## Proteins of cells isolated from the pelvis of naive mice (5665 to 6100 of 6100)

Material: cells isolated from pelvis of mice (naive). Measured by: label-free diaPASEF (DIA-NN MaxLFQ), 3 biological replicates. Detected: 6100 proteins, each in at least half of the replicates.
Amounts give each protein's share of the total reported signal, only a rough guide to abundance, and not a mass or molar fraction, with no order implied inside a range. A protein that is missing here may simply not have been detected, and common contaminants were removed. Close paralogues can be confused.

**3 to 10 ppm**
4930438A08Rik Amine oxidase [Q5SPH3]
Aasdhppt L-aminoadipate-semialdehyde dehydrogenase-phosphopantetheinyl transferase [Q9CQF6]
Abhd4 (Lyso)-N-acylphosphatidylethanolamine lipase [Q8VD66]
Acbd5 Acyl-CoA-binding domain-containing protein 5 [Q5XG73]
Adh1 Alcohol dehydrogenase 1 [P00329]
Aff1 AF4/FMR2 family member 1 [O88573]
Ahcyl1 S-adenosylhomocysteine hydrolase-like protein 1 [Q80SW1]
Aida Axin interactor, dorsalization-associated protein [Q8C4Q6]
Angptl3 Angiopoietin-related protein 3 [Q9R182]
Ankrd27 Ankyrin repeat domain-containing protein 27 [Q3UMR0]
Ankzf1 tRNA endonuclease ANKZF1 [Q80UU1]
Ap1ar AP1AR [E9PYF7]
Ap4s1 AP-4 complex subunit sigma-1 [Q9WVL1]
Arfgap3 ADP-ribosylation factor GTPase-activating protein 3 [Q9D8S3]
Arg1 Arginase-1 [Q61176]
Arhgap11a Rho GTPase-activating protein 11A [Q80Y19]
Arhgap27 Rho GTPase-activating protein 27 [A2AB59]
Arhgef12 Rho guanine nucleotide exchange factor 12 [Q8R4H2]
Arl15 ADP-ribosylation factor-like protein 15 [Q8BGR6]
Arl2bp ADP-ribosylation factor-like protein 2-binding protein [Q9D385]
Armc6 Armadillo repeat-containing protein 6 [Q8BNU0]
Asb1 Ankyrin repeat and SOCS box protein 1 [Q9WV74]
Ascc1 Activating signal cointegrator 1 complex subunit 1 [Q9D8Z1]
Atp7b Copper-transporting ATPase 2 [Q64446]
Atpaf2 ATP synthase mitochondrial F1 complex assembly factor 2 [Q91YY4]
AU041133 Expressed sequence AU041133 [A0A0J9YVH3]
Bag3 BAG family molecular chaperone regulator 3 [Q9JLV1]
Bag4 BAG family molecular chaperone regulator 4 [Q8CI61]
Bcl6 B-cell lymphoma 6 protein homolog [P41183]
Birc5 Baculoviral IAP repeat-containing protein 5 [O70201]
Bltp3b Bridge-like lipid transfer protein family member 3B [A2RSJ4]
Brms1 Breast cancer metastasis-suppressor 1 homolog [Q99N20]
C1qc Complement C1q subcomponent subunit C [Q02105]
C2cd2l Phospholipid transfer protein C2CD2L [Q80X80]
C8b Complement component C8 beta chain [Q8BH35]
Card11 Caspase recruitment domain-containing protein 11 [Q8CIS0]
Card6 Caspase recruitment domain family, member 6 [E9PWH2]
Cbfa2t3 Protein CBFA2T3 [O54972]
Cblb E3 ubiquitin-protein ligase CBL-B [Q3TTA7]
Ccdc117 Coiled-coil domain-containing protein 117 [Q6PB51]
Ccdc190 Coiled-coil domain-containing protein 190 [Q3URK1]
Ccdc71l Coiled-coil domain-containing 71-like [E9Q4T4]
Ccnb2 G2/mitotic-specific cyclin-B2 [P30276]
Cdan1 Codanin-1 [Q8CC12]
Cdca2 Cell division cycle-associated protein 2 [Q14B71]
Cdca7l Cell division cycle-associated 7-like protein [Q922M5]
Cenpq Centromere protein Q [Q9CPQ5]
Cep41 Centrosomal protein of 41 kDa [Q99NF3]
Cgref1 Cell growth regulator with EF hand domain protein 1 [Q8R1U2]
Chchd1 Small ribosomal subunit protein mS37 [Q9CQA6]
Chid1 Chitinase domain-containing protein 1 [Q922Q9]
Chit1 Chitotriosidase-1 [Q9D7Q1]
Chmp5 Charged multivesicular body protein 5 [Q9D7S9]
Ckap2 Cytoskeleton-associated protein 2 [Q3V1H1]
Clca3a1 Calcium-activated chloride channel regulator 3A-1 [Q9QX15]
Cnmd Leukocyte cell-derived chemotaxin 1 [Q9Z1F6]
Cnnm4 Metal transporter CNNM4 [Q69ZF7]
Cnst Consortin [Q8CBC4]
Coa6 Cytochrome c oxidase assembly factor 6 homolog [Q8BGD8]
Coil Coilin [Q5SU73]
Cox19 Cytochrome c oxidase assembly protein COX19 [Q8K0C8]
Cox7a2l Cytochrome c oxidase subunit 7A2-like, mitochondrial [Q61387]
Cpeb4 Cytoplasmic polyadenylation element-binding protein 4 [Q7TN98]
Csf1 Macrophage colony-stimulating factor 1 [P07141]
Csrp2 Cysteine and glycine-rich protein 2 [P97314]
Cst7 Cystatin-F [O89098]
Ctsl Procathepsin L [P06797]
Cxcr2 C-X-C chemokine receptor type 2 [P35343]
Cyhr1 Cysteine and histidine-rich protein 1 [Q9QXA1]
Cyld Ubiquitin carboxyl-terminal hydrolase CYLD [Q80TQ2]
Dcaf11 DDB1- and CUL4-associated factor 11 [Q91VU6]
Dhrsx Polyprenol dehydrogenase [Q8VBZ0]
Diaph3 Protein diaphanous homolog 3 [Q9Z207]
Dnaaf5 Dynein axonemal assembly factor 5 [B9EJR8]
Dnajb14 DnaJ homolog subfamily B member 14 [Q149L6]
Dnajc21 DnaJ homolog subfamily C member 21 [E9Q8D0]
Dnase1l1 Deoxyribonuclease-1-like 1 [Q9D7J6]
Donson Protein downstream neighbor of Son [Q9QXP4]
Dop1a Protein DOP1A [Q8BL99]
Dop1b Protein DOP1B [Q3UHQ6]
Dpysl4 Dihydropyrimidinase-related protein 4 [O35098]
DSCC1 Sister chromatid cohesion protein DCC1 [Q14AI0]
Dsn1 Kinetochore-associated protein DSN1 homolog [Q9CYC5]
Dtd1 D-aminoacyl-tRNA deacylase 1 [Q9DD18]
Dym Dymeclin [Q8CHY3]
Dzank1 Double zinc ribbon and ankyrin repeat-containing protein 1 [Q8C008]
Edrf1 Erythroid differentiation-related factor 1 [Q6GQV7]
Efemp1 EGF-containing fibulin-like extracellular matrix protein 1 [Q8BPB5]
Egfr Epidermal growth factor receptor [Q01279]
Ehmt1 Histone-lysine N-methyltransferase EHMT1 [Q5DW34]
Eif1a Eukaryotic translation initiation factor 1A [Q60872]
Elf1 ETS-related transcription factor Elf-1 [Q60775]
Elp4 Elongator complex protein 4 [Q9ER73]
Elp5 Elongator complex protein 5 [Q99L85]
Emg1 Ribosomal RNA small subunit methyltransferase NEP1 [O35130]
Emilin3 EMILIN-3 [P59900]
Eng Endoglin [Q63961]
Epc1 Enhancer of polycomb homolog 1 [Q8C9X6]
Epsti1 Epithelial-stromal interaction protein 1 [Q8VDI1]
Erich1 Glutamate-rich 1 [E9PY43]
Ess2 Splicing factor ESS-2 homolog [O70279]
Exosc7 Exosome complex exonuclease RRP42 [Q9D0M0]
Fam210b Protein FAM210B, mitochondrial [Q9D8B6]
Fam76a Protein FAM76A [Q922G2]
Fap Prolyl endopeptidase FAP [P97321]
Fars2 Phenylalanine--tRNA ligase, mitochondrial [Q99M01]
Fbxl8 F-box/LRR-repeat protein 8 [Q8CIG9]
Ferry3 FERRY endosomal RAB5 effector complex subunit 3 [Q91YN0]
Fez2 Fasciculation and elongation protein zeta-2 [Q6TYB5]
Fn3k Fructosamine-3-kinase [Q9ER35]
Fstl1 Follistatin-related protein 1 [Q62356]
Ftsj1 tRNA (cytidine(32)/guanosine(34)-2'-O)-methyltransferase [Q8CBC7]
Fuom Fucose mutarotase [Q8R2K1]
Fxr2 RNA-binding protein FXR2 [Q9WVR4]
Gas6 Growth arrest-specific protein 6 [Q61592]
Gbp5 Guanylate-binding protein 5 [Q8CFB4]
Gcsh Glycine cleavage system H protein, mitochondrial [Q91WK5]
Gemin6 Gem-associated protein 6 [Q9CX53]
Gemin8 Gem-associated protein 8 [Q8BHE1]
Gimap7 GTPase, IMAP family member 7 [Q8R379]
Gimap9 GTPase IMAP family member 9 [G3X987]
Gipc2 PDZ domain-containing protein GIPC2 [Q9Z2H7]
Glipr1 Glioma pathogenesis-related protein 1 [Q9CWG1]
Gm50478 Predicted gene, 50478 [A0A494BB10]
Grik3 Glutamate receptor ionotropic, kainate 3 [B1AS29]
Gsk3a Glycogen synthase kinase-3 alpha [Q2NL51]
Gstm2 Glutathione S-transferase Mu 2 [P15626]
Gtf2a2 Transcription initiation factor IIA subunit 2 [Q80ZM7]
Gtf3c5 General transcription factor 3C polypeptide 5 [Q8R2T8]
Guf1 Translation factor Guf1, mitochondrial [Q8C3X4]
H2-Oa H2-O alpha [Q9QWV1]
Haus5 HAUS augmin-like complex subunit 5 [Q9D786]
Hdac5 Histone deacetylase 5 [Q9Z2V6]
Hdac8 Histone deacetylase 8 [Q8VH37]
Heatr6 HEAT repeat-containing protein 6 [Q6P1G0]
Hfe Hereditary hemochromatosis protein homolog [P70387]
Hint3 Adenosine 5'-monophosphoramidase HINT3 [Q9CPS6]
Hira Protein HIRA [Q61666]
Hmbox1 Homeobox-containing protein 1 [Q8BJA3]
Hspbap1 HSPB1-associated protein 1 [Q8BK58]
Htra1 Serine protease HTRA1 [Q9R118]
Iap IgE-binding protein [P03975]
Ifitm2 Interferon-induced transmembrane protein 2 [Q99J93]
Igfbp5 Insulin-like growth factor-binding protein 5 [Q07079]
Il10rb Interleukin-10 receptor subunit beta [Q61190]
Ing1 Inhibitor of growth protein 1 [Q9QXV3]
Ing4 Inhibitor of growth protein 4 [Q8C0D7]
Inppl1 Phosphatidylinositol 3,4,5-trisphosphate 5-phosphatase 2 [Q6P549]
Ints2 Integrator complex subunit 2 [Q80UK8]
Irf4 Interferon regulatory factor 4 [Q64287]
Itfg1 T-cell immunomodulatory protein [Q99KW9]
Itgb1bp1 Integrin beta-1-binding protein 1 [O35671]
Itpk1 Inositol-tetrakisphosphate 1-kinase [Q8BYN3]
Kat8 Histone acetyltransferase KAT8 [Q9D1P2]
Katnb1 Katanin p80 WD40 repeat-containing subunit B1 [Q8BG40]
Kbtbd2 Kelch repeat and BTB domain-containing protein 2 [G3X9X1]
Kdm2b Lysine-specific demethylase 2B [Q6P1G2]
Kdm6a Lysine-specific demethylase 6A [O70546]
Kiaa0319l Dyslexia-associated protein KIAA0319-like protein [Q8K135]
Kif3c/Kif3b Kinesin-like protein KIF3C [O35066]
Kit Mast/stem cell growth factor receptor Kit [P05532]
Klc2 Kinesin light chain 2 [O88448]
Klkb1 Plasma kallikrein [P26262]
Klrb1a/Klrb1b/Klrb1c Killer cell lectin-like receptor subfamily B member 1A [P27811]
Kmo Kynurenine 3-monooxygenase [Q91WN4]
Ksr1 Kinase suppressor of Ras 1 [Q61097]
Kyat3 Kynurenine--oxoglutarate transaminase 3 [Q71RI9]
Lamc1 Laminin subunit gamma-1 [P02468]
Larp1b La ribonucleoprotein domain family, member 1B [F6U5V1]
Ldhd Probable D-lactate dehydrogenase, mitochondrial [Q7TNG8]
Lmbrd1 Lysosomal cobalamin transport escort protein LMBD1 [Q8K0B2]
Lpp Lipoma-preferred partner homolog [Q8BFW7]
Ltv1 Protein LTV1 homolog [Q6NSQ7]
Luzp2 Leucine zipper protein 2 [Q8BGY3]
Ly86 Lymphocyte antigen 86 [O88188]
Lyrm7 Complex III assembly factor LYRM7 [Q9DA03]
Lyz1 Lysozyme C-1 [P17897]
Mafk Transcription factor MafK [Q61827]
Man1b1 Endoplasmic reticulum mannosyl-oligosaccharide 1,2-alpha-mannosidase [A2AJ15]
Maob Amine oxidase [flavin-containing] B [Q8BW75]
Map3k6 Mitogen-activated protein kinase kinase kinase 6 [Q9WTR2]
Map7 Ensconsin [O88735]
Mau2 MAU2 chromatid cohesion factor homolog [Q9D2X5]
Mcfd2 Multiple coagulation factor deficiency protein 2 homolog [Q8K5B2]
Mcm3ap Germinal-center associated nuclear protein [Q9WUU9]
Med1 Mediator of RNA polymerase II transcription subunit 1 [Q925J9]
Med11 Mediator of RNA polymerase II transcription subunit 11 [Q9D8C6]
Med29 Mediator of RNA polymerase II transcription subunit 29 [Q9DB91]
Men1 Menin [O88559]
Mettl1 tRNA (guanine-N(7)-)-methyltransferase [Q9Z120]
Mfn1 Mitofusin-1 [Q811U4]
Mgat5 Alpha-1,6-mannosylglycoprotein 6-beta-N-acetylglucosaminyltransferase A [Q8R4G6]
Mios GATOR2 complex protein MIOS [Q8VE19]
Mlh1 DNA mismatch repair protein Mlh1 [Q9JK91]
Mpp4 MAGUK p55 subfamily member 4 [Q6P7F1]
Mroh1 Maestro heat-like repeat-containing protein family member 1 [E0CZ22]
Mrps11 Small ribosomal subunit protein uS11m [Q9DCA2]
Msh3 DNA mismatch repair protein Msh3 [P13705]
Mtco1 Cytochrome c oxidase subunit 1 [P00397]
Muc13 Mucin-13 [P19467]
Mup2 Major urinary protein 2 [P11589]
Mvd Diphosphomevalonate decarboxylase [Q99JF5]
Mzt2 Mitotic-spindle organizing protein 2 [Q9CQ25]
N4bp2l1 NEDD4-binding protein 2-like 1 [Q3V2Q8]
Naa30 N-alpha-acetyltransferase 30 [Q8CES0]
Naa35 N-alpha-acetyltransferase 35, NatC auxiliary subunit [Q6PHQ8]
Naa38 N-alpha-acetyltransferase 38, NatC auxiliary subunit [Q9D2U5]
Naprt Nicotinate phosphoribosyltransferase [Q8CC86]
Nckipsd NCK-interacting protein with SH3 domain [Q9ESJ4]
Ncoa1 Nuclear receptor coactivator 1 [P70365]
Ncoa4 Nuclear receptor coactivator 4 [Q5U4H9]
Ncor2 Nuclear receptor corepressor 2 [Q9WU42]
Ndufa1 NADH dehydrogenase [ubiquinone] 1 alpha subcomplex subunit 1 [O35683]
Nemp1 Nuclear envelope integral membrane protein 1 [Q6ZQE4]
Nfix Nuclear factor 1 X-type [P70257]
Nfkbib NF-kappa-B inhibitor beta [Q60778]
Nfrkb Nuclear factor related to kappa-B-binding protein [Q6PIJ4]
Nherf2 Na(+)/H(+) exchange regulatory cofactor NHE-RF2 [Q9JHL1]
Nipsnap1 Protein NipSnap homolog 1 [O55125]
Nmd3 60S ribosomal export protein NMD3 [Q99L48]
Nol12 Nucleolar protein 12 [Q8BG17]
Nom1 Nucleolar MIF4G domain-containing protein 1 [Q3UFM5]
Npat Protein NPAT [Q8BMA5]
Nrp1 Neuropilin-1 [P97333]
Nsl1 Kinetochore-associated protein NSL1 homolog [Q8K305]
Nsmce4a Non-structural maintenance of chromosomes element 4 [G3XA30]
Nsun6 tRNA (cytosine(72)-C(5))-methyltransferase NSUN6 [Q7TS68]
Nudt22 Uridine diphosphate glucose pyrophosphatase NUDT22 [Q9DD16]
Nuf2 Kinetochore protein Nuf2 [Q99P69]
Nup42 Nucleoporin NUP42 [Q8CIC2]
Ofd1 Centriole and centriolar satellite protein OFD1 [Q80Z25]
Oit3 Oncoprotein-induced transcript 3 protein [Q8R4V5]
Olfml3 Olfactomedin-like protein 3 [Q8BK62]
Olr1 Oxidized low-density lipoprotein receptor 1 [Q9EQ09]
Ostm1 Osteopetrosis-associated transmembrane protein 1 [Q8BGT0]
P33monox Putative monooxygenase p33MONOX [Q9DBN4]
Pacs2 Phosphofurin acidic cluster sorting protein 2 [Q3V3Q7]
Parp10 Protein mono-ADP-ribosyltransferase PARP10 [Q8CIE4]
Parp2 Poly [ADP-ribose] polymerase 2 [O88554]
Parp4 Protein mono-ADP-ribosyltransferase PARP4 [E9PYK3]
Pars2 Probable proline--tRNA ligase, mitochondrial [Q8CFI5]
Pcid2 PCI domain-containing protein 2 [Q8BFV2]
Pcmtd2 Protein-L-isoaspartate O-methyltransferase domain-containing protein 2 [Q8BHD8]
Pi4k2b Phosphatidylinositol 4-kinase type 2-beta [Q8CBQ5]
Pi4kb Phosphatidylinositol 4-kinase beta [Q8BKC8]
Pip4p1 Type 1 phosphatidylinositol 4,5-bisphosphate 4-phosphatase [Q3TWL2]
Plod2 Procollagen-lysine,2-oxoglutarate 5-dioxygenase 2 [Q9R0B9]
Plxdc1 Plexin domain-containing protein 1 [Q91ZV7]
Pms1 PMS1 homolog 1, mismatch repair system component [Q8K119]
Pnisr Arginine/serine-rich protein PNISR [A2AJT4]
Pnpla2 Patatin-like phospholipase domain-containing protein 2 [Q8BJ56]
Poglut3 Protein O-glucosyltransferase 3 [G5E897]
Polr2h DNA-directed RNA polymerases I, II, and III subunit RPABC3 [Q923G2]
Ppip5k2 Inositol hexakisphosphate and diphosphoinositol-pentakisphosphate kinase 2 [Q6ZQB6]
Ppm1d Protein phosphatase 1D [Q9QZ67]
Ppp1r3d Protein phosphatase 1 regulatory subunit [A2AJW4]
Ppp2r2d Serine/threonine-protein phosphatase 2A 55 kDa regulatory subunit B delta isoform [Q925E7]
Pptc7 Protein phosphatase PTC7 homolog [Q6NVE9]
Prmt9 Protein arginine N-methyltransferase 9 [Q3U3W5]
Prnp Major prion protein [P04925]
Prss57 Serine protease 57 [Q14B24]
Psmc3ip Homologous-pairing protein 2 homolog [O35047]
Ptpmt1 Phosphatidylglycerophosphatase and protein-tyrosine phosphatase 1 [Q66GT5]
Ptpn9 Tyrosine-protein phosphatase non-receptor type 9 [O35239]
Pwwp3a PWWP domain-containing DNA repair factor 3A [Q6DID5]
Q149G0 UPF0561 protein C2orf68 homolog
Q3UE31 Uncharacterized protein KIAA0930 homolog
Q9CRC3 UPF0235 protein C15orf40 homolog
Q9CYI0 Protein Njmu-R1
Rab17 Ras-related protein Rab-17 [P35292]
Rab28 Ras-related protein Rab-28 [Q99KL7]
Rad17 Cell cycle checkpoint protein RAD17 [Q6NXW6]
Rai1 Retinoic acid-induced protein 1 [Q61818]
Ralbp1 RalA-binding protein 1 [Q62172]
Rasa1 RAS p21 protein activator 1 [E9PYG6]
Rasal3 RAS protein activator like-3 [Q8C2K5]
Rassf3 Ras association domain-containing protein 3 [Q99P51]
Rassf4 Ras association domain-containing protein 4 [Q8CB96]
Rbm45 RNA-binding protein 45 [Q8BHN5]
Rbp1 Retinol-binding protein 1 [Q00915]
Rbpms RNA-binding protein with multiple splicing [Q9WVB0]
Rbpms2/Rbpms RNA-binding protein with multiple splicing 2 [Q8VC52]
Rdh13 Retinol dehydrogenase 13 [Q8CEE7]
Recql ATP-dependent DNA helicase Q1 [Q9Z129]
Rex1bd Required for excision 1-B domain-containing protein [Q9CYZ6]
Rgl2 Ral guanine nucleotide dissociation stimulator-like 2 [Q61193]
Rgn Regucalcin [Q64374]
Rgs3 Regulator of G-protein signaling 3 [Q9DC04]
Rictor Rapamycin-insensitive companion of mTOR [Q6QI06]
Rnf115 E3 ubiquitin-protein ligase RNF115 [Q9D0C1]
Rnf169 E3 ubiquitin-protein ligase RNF169 [E9Q7F2]
Rnf7 RING-box protein 2 [Q9WTZ1]
Rpf2 Ribosome production factor 2 homolog [Q9JJ80]
Rpusd2 Pseudouridylate synthase RPUSD2 [Q149F1]
Rras2 Ras-related protein R-Ras2 [P62071]
Rrp9 U3 small nucleolar RNA-interacting protein 2 [Q91WM3]
Rusc2 AP-4 complex accessory subunit RUSC2 [Q80U22]
Rxra/Rxrb Retinoic acid receptor RXR-alpha [P28700]
S100a1 Protein S100-A1 [P56565]
Sap30 Histone deacetylase complex subunit SAP30 [O88574]
Sass6 Spindle assembly abnormal protein 6 homolog [Q80UK7]
Sec24a Protein transport protein Sec24A [Q3U2P1]
Senp3 Sentrin-specific protease 3 [Q9EP97]
Serhl Serine hydrolase-like protein [Q9EPB5]
Serpinb6b NK13 [O08804]
Serpinf2 Alpha-2-antiplasmin [Q61247]
Sestd1 SEC14 domain and spectrin repeat-containing protein 1 [Q80UK0]
Sfmbt1 Scm-like with four MBT domains protein 1 [Q9JMD1]
Sgo1 Shugoshin 1 [Q9CXH7]
Sh2b2 SH2B adapter protein 2 [Q9JID9]
Sh2d3c SH2 domain-containing protein 3C [Q9QZS8]
Sh2d4a SH2 domain-containing protein 4A [Q9D7V1]
Sipa1l2 Signal-induced proliferation-associated 1-like protein 2 [Q80TE4]
Slc12a2 Solute carrier family 12 member 2 [P55012]
Slc12a6 Solute carrier family 12 member 6 [Q924N4]
Slc12a7 Solute carrier family 12 member 7 [Q9WVL3]
Slc17a5 Sialin [Q8BN82]
Slc30a7 Zinc transporter 7 [Q9JKN1]
Slc33a1 Acetyl-coenzyme A transporter 1 [Q99J27]
Slc35f6 Solute carrier family 35 member F6 [Q8VE96]
Slc36a1 Proton-coupled amino acid transporter 1 [Q8K4D3]
Slc38a10 Solute carrier family 38 member 10 [Q5I012]
Slc39a11 Zinc transporter ZIP11 [Q8BWY7]
Slc66a3 Solute carrier family 66 member 3 [Q8C6U2]
Snx22 Sorting nexin 22 [Q8C084]
Sparcl1 SPARC-like protein 1 [P70663]
Specc1l Cytospin-A [Q2KN98]
Srgap1 SLIT-ROBO Rho GTPase-activating protein 1 [Q91Z69]
Srp19 Signal recognition particle 19 kDa protein [Q9D7A6]
St3gal6 Type 2 lactosamine alpha-2,3-sialyltransferase [Q8VIB3]
Stab2 Stabilin-2 [Q8R4U0]
Stambp STAM-binding protein [Q9CQ26]
Stk16 Serine/threonine-protein kinase 16 [O88697]
Stk25 Serine/threonine-protein kinase 25 [Q9Z2W1]
Suds3 Sin3 histone deacetylase corepressor complex component SDS3 [Q8BR65]
Sugct Succinyl-CoA:glutarate CoA-transferase [Q7TNE1]
Sumf2 Inactive C-alpha-formylglycine-generating enzyme 2 [Q8BPG6]
Tbc1d22a TBC1 domain family member 22A [Q8R5A6]
Tbc1d25 TBC1 domain family member 25 [A1A5B6]
Tbc1d8 TBC1 domain family member 8 [Q9Z1A9]
Tbxas1 Thromboxane-A synthase [P36423]
Tdrd7 Tudor domain-containing protein 7 [Q8K1H1]
Tgfbr2 TGF-beta receptor type-2 [Q62312]
Tjp2 Tight junction protein 2 [Q9Z0U1]
Tmem131 Transmembrane protein 131 [O70472]
Tmem186 Transmembrane protein 186 [Q9CR76]
Tmem201 Transmembrane protein 201 [A2A8U2]
Tmem40 Transmembrane protein 40 [Q4FJU9]
Tmem41b Transmembrane protein 41B [Q8K1A5]
Tmub1 Transmembrane and ubiquitin-like domain-containing protein 1 [Q9JMG3]
Tnfrsf1a Tumor necrosis factor receptor superfamily member 1A [P25118]
Tnfrsf21 Tumor necrosis factor receptor superfamily member 21 [Q9EPU5]
Tox/Tox4 Thymocyte selection-associated high mobility group box protein TOX [Q66JW3]
Tp53rkb EKC/KEOPS complex subunit Tp53rkb [Q99PW4]
Tpmt Thiopurine S-methyltransferase [O55060]
Tppp3 Tubulin polymerization-promoting protein family member 3 [Q9CRB6]
Trappc10 Trafficking protein particle complex subunit 10 [Q3TLI0]
Trappc11 Trafficking protein particle complex subunit 11 [B2RXC1]
Trappc13 Trafficking protein particle complex subunit 13 [Q3TIR1]
Trappc6a Trafficking protein particle complex subunit 6A [Q78XR0]
Trmt1 tRNA (guanine(26)-N(2))-dimethyltransferase [Q3TX08]
Trmt6 tRNA (adenine(58)-N(1))-methyltransferase non-catalytic subunit TRM6 [Q8CE96]
Trp53i11 Tumor protein p53-inducible protein 11 [Q4QQM4]
Trpm7 Transient receptor potential cation channel subfamily M member 7 [Q923J1]
Tsc22d1 TSC22 domain family protein 1 [P62500]
Ttc32 Tetratricopeptide repeat protein 32 [Q9DAC7]
Ttc33 Tetratricopeptide repeat protein 33 [Q9D6K7]
Ttc5 Tetratricopeptide repeat protein 5 [Q99LG4]
Ttk Dual specificity protein kinase TTK [P35761]
Ttpal Alpha-tocopherol transfer protein-like [Q9D3D0]
Txndc15 Thioredoxin domain-containing protein 15 [Q6P6J9]
Txnrd3 Thioredoxin reductase 3 [Q99MD6]
Ubash3b Ubiquitin-associated and SH3 domain-containing protein B [Q8BGG7]
Ube2j2 Ubiquitin-conjugating enzyme E2 J2 [Q6P073]
Ubl7 Ubiquitin-like protein 7 [Q91W67]
Ubn1 Ubinuclein-1 [Q4G0F8]
Ucp1 Mitochondrial brown fat uncoupling protein 1 [P12242]
Unc119 Protein unc-119 homolog A [Q9Z2R6]
Usb1 U6 snRNA phosphodiesterase 1 [Q91W78]
Usp32 Ubiquitin carboxyl-terminal hydrolase 32 [F8VPZ3]
Usp45 Ubiquitin carboxyl-terminal hydrolase 45 [Q8K387]
Usp9y Ubiquitin carboxyl-terminal hydrolase 9Y [F8VPU6]
Uvssa UV-stimulated scaffold protein A [Q9D479]
Vars2 Valine--tRNA ligase, mitochondrial [Q3U2A8]
Vmp1 Vacuole membrane protein 1 [Q99KU0]
Vps37a Vacuolar protein sorting-associated protein 37A [Q8CHS8]
Vps37b Vacuolar protein sorting-associated protein 37B [Q8R0J7]
Vps37c Vacuolar protein sorting-associated protein 37C [Q8R105]
Vps50 Syndetin [Q8CI71]
Wars2 Tryptophan--tRNA ligase, mitochondrial [Q9CYK1]
Wdfy2 WD repeat and FYVE domain-containing protein 2 [Q8BUB4]
Wdr74 WD repeat-containing protein 74 [Q8VCG3]
Wipi1 WD repeat domain phosphoinositide-interacting protein 1 [Q8R3E3]
Xkr4 XK-related protein 4 [Q5GH67]
Yeats2 YEATS domain-containing protein 2 [Q3TUF7]
Zfand5 AN1-type zinc finger protein 5 [O88878]
Zfp28 Zinc finger protein 28 [P10078]
Zfp646 Zinc finger protein 646 [Q6NV66]
Zfyve1 Zinc finger FYVE domain-containing protein 1 [Q810J8]
Zmym1 Zinc finger, MYM domain-containing 1 [Q3TJB1]
Znf131 Zinc finger protein 131 [Q8K3J5]
Znf280c Zinc finger protein 280C [Q6P3Y5]
Znf524 Zinc finger protein 524 [Q9D0B1]
Znf668 Zinc finger protein 668 [Q8K2R5]
Znf687 Zinc finger protein 687 [Q9D2D7]
Zyg11b Protein zyg-11 homolog B [Q3UFS0]

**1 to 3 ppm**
Banp Protein BANP [Q8VBU8]
Cd72 B-cell differentiation antigen CD72 [P21855]
Clcn2 Chloride channel protein 2 [Q9R0A1]
Csf1r Macrophage colony-stimulating factor 1 receptor [P09581]
Ddx31 ATP-dependent DNA helicase DDX31 [Q6NZQ2]
Dennd1c DENN domain-containing protein 1C [Q8CFK6]
Dnah7a Dynein, axonemal, heavy chain 7C [A0A087WR13]
Fbxo6 F-box only protein 6 [Q9QZN4]
Fig4 Polyphosphoinositide phosphatase [Q91WF7]
Glt8d1 Glycosyltransferase 8 domain-containing protein 1 [Q6NSU3]
Hbp1 HMG box-containing protein 1 [Q8R316]
Ireb2 Iron-responsive element-binding protein 2 [Q811J3]
Lrrc14 Leucine-rich repeat-containing protein 14 [Q8VC16]
Mad2l1bp MAD2L1-binding protein [Q9DCX1]
Micu2 Calcium uptake protein 2, mitochondrial [Q8CD10]
Mtf2 Metal-response element-binding transcription factor 2 [Q02395]
Nsmaf Protein FAN [O35242]
Ppp1r14b Protein phosphatase 1 regulatory subunit 14B [Q62084]
Rimoc1 RAB7A-interacting MON1-CCZ1 complex subunit 1 [Q8BR90]
Rpain RPA-interacting protein [Q9CWY9]
Slc25a35 Solute carrier family 25 member 35 [Q5SWT3]
Slc36a2 Proton-coupled amino acid transporter 2 [Q8BHK3]
Slc43a2 Large neutral amino acids transporter small subunit 4 [Q8CGA3]
Tank TRAF family member-associated NF-kappa-B activator [P70347]
Tmem106b Transmembrane protein 106B [Q80X71]
Trpc4ap Short transient receptor potential channel 4-associated protein [Q9JLV2]
Wdr20 WD repeat-containing protein 20 [Q3UWE6]
Yipf5 Protein YIPF5 [Q9EQQ2]
Yju2 Splicing factor YJU2 [Q9D6J3]
Zhx2 Zinc fingers and homeoboxes protein 2 [Q8C0C0]